**Glyceraldehyde-3-phosphate dehydrogenase GAPB, chloroplastic (GAPB), Arabidopsis thaliana**

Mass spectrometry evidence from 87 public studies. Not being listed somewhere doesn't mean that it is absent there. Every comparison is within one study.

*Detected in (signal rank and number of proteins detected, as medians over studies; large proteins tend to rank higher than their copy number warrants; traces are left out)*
* rosette  rank 13 of 2500 (5 studies, 3 to 49)
* leaf  rank 17 of 2100 (17 studies, middle half 10 to 24)
* seedling (Arabidopsis thaliana with Actinacidiphila cocklensis)  rank 20 of 2400 (1 study)
* seedling (Arabidopsis thaliana with Actinacidiphila bryophytorum)  rank 21 of 2400 (1 study)
* seedling  rank 28 of 3800 (20 studies, middle half 17 to 68)
* whole plant  rank 35 of 4600 (5 studies, 26 to 110)
* shoot  rank 33 of 4100 (6 studies, 3 to 210)
* leaf epidermis (Arabidopsis thaliana with Fusarium graminearum)  rank 70 of 3600 (1 study)
* leaf epidermis  rank 93 of 3700 (1 study)
* dry seed  rank 120 of 2800 (1 study)
* mature pollen  rank 190 of 3700 (1 study)
* cell suspension culture  rank 280 of 4800 (1 study)
* seed  rank 180 of 1400 (3 studies, 71 to 220)
* cultured cells  rank 370 of 2800 (1 study)
* leaf trichomes  rank 330 of 940 (1 study)
* root  rank 2600 of 4800 (5 studies, 300 to 5300)

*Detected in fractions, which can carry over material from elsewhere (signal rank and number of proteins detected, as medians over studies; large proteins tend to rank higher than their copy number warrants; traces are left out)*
* leaf nuclei, nuclear extract  rank 14 of 1600 (1 study)
* leaf, ammonium sulfate fraction  rank 19 of 1300 (1 study)
* leaf, apoplastic fluid  rank 21 of 1300 (1 study)
* leaf, membranes  rank 30 of 2000 (2 studies, 8 to 52)
* leaf, chloroplasts  rank 31 of 1400 (1 study)
* cotyledon, soluble fraction  rank 47 of 1800 (1 study)
* seed, polysomes  rank 110 of 5300 (1 study)
* leaf, cell wall  rank 100 of 2300 (1 study)
* leaf, plasmodesmata  rank 27 of 150 (1 study)
* shoot, thylakoids  rank 160 of 2600 (1 study)
* seed, monosomes  rank 260 of 6300 (1 study)
* inflorescence, nuclei-enriched extract  rank 200 of 3200 (1 study)
* chloroplasts  rank 200 of 2000 (2 studies, 100 to 300)
* cell suspension culture, soluble fraction  rank 360 of 6000 (1 study)
* leaf, Golgi apparatus  rank 140 of 730 (1 study)
* leaf apoplast, apoplastic fluid (Arabidopsis thaliana with Albugo laibachii)  rank 250 of 2000 (1 study)
* rosette, apoplast  rank 180 of 820 (1 study)
* leaf, thylakoid membranes  rank 270 of 1100 (3 studies, 110 to 370)
* leaf apoplast, apoplastic fluid  rank 350 of 1800 (1 study)
* hypocotyl, cytosol  rank 490 of 2900 (1 study)
* leaf apoplast, apoplastic fluid (Arabidopsis thaliana with Albugo candida)  rank 580 of 2000 (1 study)
* cultured cells, clathrin-coated vesicles  rank 990 of 3400 (1 study)

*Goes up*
* dry seeds of Arabidopsis thaliana; YFP-AFP2 overexpression vs dwa1 dwa2 double mutant, both in dwa1 dwa2 background: 1.9-fold (n=3)
* seeds of Arabidopsis thaliana Col-0; 72 h vs 48 h after imbibition: 2.8-fold (n=3)
* seeds of Arabidopsis thaliana accession Cvi-0 vs seeds of Arabidopsis thaliana accession Col-0; Cvi-0 vs Col-0, imbibed seeds, monosomal fraction: 2.1-fold (n=3)
* seeds of Arabidopsis thaliana accession Cvi-0 vs seeds of Arabidopsis thaliana accession Col-0; Cvi-0 vs Col-0, imbibed seeds, polysomal fraction: 1.9-fold (n=3)
* whole seedlings of Arabidopsis thaliana Col-0 grown 3 days in the dark; 12 h white light vs 0 h (etiolated): 1.7-fold (n=3)
* whole seedlings of Arabidopsis thaliana Col-0 grown 3 days in the dark; 24 h white light vs 0 h (etiolated): 4.5-fold (n=3)
* whole seedlings of Arabidopsis thaliana Col-0 grown 3 days in the dark; 48 h white light vs 0 h (etiolated): 8-fold (n=3)
* whole seedlings of Arabidopsis thaliana Col-0 grown 3 days in the dark; 72 h white light vs 0 h (etiolated): 12-fold (n=3)
* whole seedlings of Arabidopsis thaliana Col-0 grown 3 days in the dark; 96 h white light vs 0 h (etiolated): 13-fold (n=3)
* Arabidopsis thaliana cell suspension cultures; light-grown vs dark-grown: 8.1-fold (n=4)

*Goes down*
* leaves of Arabidopsis thaliana; amiNAA10 knockdown vs wild type: 1.7-fold (n=3)
* leaves of 28-day-old Arabidopsis thaliana plants; pNHP1 line vs wild type: 1.6-fold (n=3)
* leaves of 28-day-old Arabidopsis thaliana plants; pNHP2 line vs wild type: 1.7-fold (n=3)
* seeds of Arabidopsis thaliana accession Col-0; imbibed (48 h) vs after-ripened seeds, monosomal fraction: 3.4-fold (n=3)
* seeds of Arabidopsis thaliana accession Cvi-0; imbibed (48 h) vs after-ripened seeds, monosomal fraction: 2.1-fold (n=3)
* seedlings of Arabidopsis thaliana Col-0; gun1-101 clpc1 double mutant (20 days) vs wild type (11 days): 2.4-fold (n=3)
* 3-day-old Arabidopsis thaliana seedlings; bpg2 mutant with heterozygous uS10c deletion vs wild type: 2.6-fold (n=3)
* seedlings of Arabidopsis thaliana Col-0; 150 mM NaCl for 2 days vs untreated, in Col-0: 1.9-fold (n=3)
* 6-day-old Arabidopsis thaliana Col-0 seedlings; lincomycin vs untreated, in Col-0: 15-fold (n=3)
* 6-day-old Arabidopsis thaliana gun1-102 mutant seedlings; lincomycin vs untreated, in gun1-102 mutant: 12-fold (n=3)
* whole Arabidopsis thaliana plants; var1-1 mutant vs wild type, under cold stress at 12 °C: 1.9-fold (n=3)
* Arabidopsis thaliana Col-0 plants; nitrogen starvation vs control with nitrogen: 1.7-fold (n=4)
* Arabidopsis thaliana plants; nitrogen starvation vs control with nitrogen, in atg5 knockout: 1.7-fold (n=4)

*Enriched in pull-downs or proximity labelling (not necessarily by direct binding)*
* anti-FLAG pull-downs from flowers of Arabidopsis thaliana; NRPD1-3xFLAG pull-down vs nrpd1-3 mutant without tag: 2.9-fold (n=3)
* GFP-trap pull-downs from rosette leaves of Arabidopsis thaliana 6 h after Pf0-1 avrRps4 infiltration; YFP-PAD4 pull-down vs YFP alone: 2-fold (n=4)
* anti-GFP pull-downs from three-week-old Arabidopsis thaliana plants; SWP73B-YFP pull-down vs YFP-only control: 2-fold (n=6)
* anti-GFP pull-downs from three-week-old Arabidopsis thaliana plants; SWP73A-YFP pull-down vs YFP-only control: 2.6-fold (n=6)
* streptavidin pull-downs of biotinylated proteins from Arabidopsis thaliana seedlings expressing TurboID; ERC1-TurboID pull-down vs TurboID alone: 2.8-fold (n=3)

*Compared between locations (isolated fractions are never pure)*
* Arabidopsis thaliana; purified trichomes vs trichome-depleted leaf: 31-fold lower (n=4)